**UV-stimulated scaffold protein A (UVSSA), Homo sapiens [Q2YD98]**

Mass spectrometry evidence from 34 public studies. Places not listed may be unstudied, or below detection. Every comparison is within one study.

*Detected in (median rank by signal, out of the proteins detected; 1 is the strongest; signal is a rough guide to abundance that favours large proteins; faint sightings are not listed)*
  VCaP cells; #1900 of 7100 (1 study)
  NCI-H660 cells; #3700 of 9500 (1 study)
  LNCaP cells; #3600 of 8800 (1 study)
  NT2-D1 cells; #2700 of 4800 (1 study)
  Ewing sarcoma cells; #3600 of 7300 (1 study)
  adrenal gland; #3700 of 6300 (1 study)
  ovarian tumor; #4700 of 8900 (1 study)
  SUM159PT cells; #4600 of 7200 (1 study)
  iPSC-derived cardiomyocytes; #5700 of 11000 (1 study)
  MCF7 cells; #4400 of 6400 (1 study)
  22Rv1 cells; #5000 of 7300 (1 study)
  MDA-MB-468 cells; #6200 of 11000 (1 study)
  SNU-C5 cells; #5400 of 8000 (1 study)
  SNU-C5 cells (Homo sapiens with Escherichia coli); #5900 of 9100 (1 study)
  Merkel cell carcinoma xenograft tumor (Homo sapiens with Mus musculus); #6300 of 11000 (1 study)
  PC-3 cells; #5900 of 9000 (1 study)
  MM.1S cells; #5800 of 8300 (1 study)
  HCT116 cells; #6200 of 9000 (3 studies, 710 to 7200)

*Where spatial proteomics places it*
  nucleoplasm; HEK293 cells
  nucleosol; HCC827 cells
  cytosol (UniProt gives chromosome); HEK293 cells
  nucleus; SGBS preadipocytes

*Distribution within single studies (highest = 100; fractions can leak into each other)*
  SUM185PE cells 100, HCC1599 cells 41, HCC1937 cells 37, MDA-MB-231 cells 31, down to HCC2157 cells 24

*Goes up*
  5 µM FRB56 vs untreated [patient-derived GNS166 glioma stem cells cultured as adherent neural stem cell cultures]: 2-fold (n=4)
  day 2 vs day 0 of neuronal differentiation [H9 human embryonic stem cells differentiating into induced neurons by NGN2 induction]: 1.4-fold (n=2)
  day 4 vs day 0 of neuronal differentiation [H9 human embryonic stem cells differentiating into induced neurons by NGN2 induction]: 1.8-fold (n=2)
  day 6 vs day 0 of neuronal differentiation [H9 human embryonic stem cells differentiating into induced neurons by NGN2 induction]: 2-fold (n=2)
  day 12 vs day 0 of neuronal differentiation [H9 human embryonic stem cells differentiating into induced neurons by NGN2 induction]: 1.7-fold (n=2)
  chronic BRAF-inhibitor resistant vs parental, both DMSO-treated [human K029A melanoma cells]: 2.4-fold (n=3)
  STARD7 shRNA knockdown vs control shRNA [human MCF7 breast cancer cells]: 2.8-fold (n=3)

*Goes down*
  covalent PIN1 inhibitor CL41 vs DMSO [cultured human cells]: 1.5-fold (n=2)
  covalent PIN1 inhibitor CL71 vs DMSO [cultured human cells]: 1.4-fold (n=2)
  Inflachromene (5 days) vs untreated [proliferative early-passage human IMR90 lung fibroblasts]: 3.3-fold (n=3)
  replicative senescence vs proliferative cells [human IMR90 lung fibroblasts]: 1.7-fold (n=4)
  5 uM brequinar (24 h) vs DMSO [human PaTu-8902 pancreatic cancer cells]: 1.7-fold (n=3)
  500 nM brequinar (7 days) vs DMSO [human PaTu-8902 pancreatic cancer cells]: 2-fold (n=3)
  5 uM brequinar (7 days) vs DMSO [human PaTu-8902 pancreatic cancer cells]: 3.4-fold (n=3)
  compound T (48 h) vs DMSO [human PC3 cells]: 1.8-fold (n=3)
  differentiation for 10 days vs undifferentiated, wild type [human SH-SY5Y neuroblastoma cells]: 1.6-fold (n=3)

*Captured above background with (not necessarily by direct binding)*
  wild-type KRAS PhastID pull-down vs no-bait control [PhastID proximity-labeling streptavidin pull-downs from human A549 cells]: 14-fold (n=3)
  KRAS G12C PhastID pull-down vs no-bait control [PhastID proximity-labeling streptavidin pull-downs from human A549 cells]: 14-fold (n=3)
  KRAS G12D PhastID pull-down vs no-bait control [PhastID proximity-labeling streptavidin pull-downs from human A549 cells]: 15-fold (n=3)
  KRAS G12V PhastID pull-down vs no-bait control [PhastID proximity-labeling streptavidin pull-downs from human A549 cells]: 33-fold (n=3)
  C/EBPα p30-BirA vs BirA alone [neutravidin pull-downs of biotinylated proteins from human NB4 cells expressing BirA ligase]: quantified only in p30-BirA (n=4)
  GFP-UVSSA pull-down vs blocked beads, after UV [GFP-UVSSA pull-downs from chromatin-enriched fractions of human U2OS UVSSA-knockout cells expressing GFP-UVSSA vs GFP-Trap pull-downs from chromatin-enriched fractions of human U2OS cells with blocked beads]: 8800-fold (n=4)

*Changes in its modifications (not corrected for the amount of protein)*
  S475 phosphorylation (Q2YD98): 10% serum (10 min) vs untreated [human ML-1 cells]: 55-fold lower (n=4)
  S480 phosphorylation (Q2YD98): 10% serum (10 min) vs untreated [human ML-1 cells]: 90-fold higher (n=4)
  T242 phosphorylation (Q2YD98): kinase-dead DYRK1A(K188R)-SFB vs wild-type DYRK1A-SFB overexpression [human RPE-1 retinal pigment epithelial cells]: 1.6-fold lower (n=4)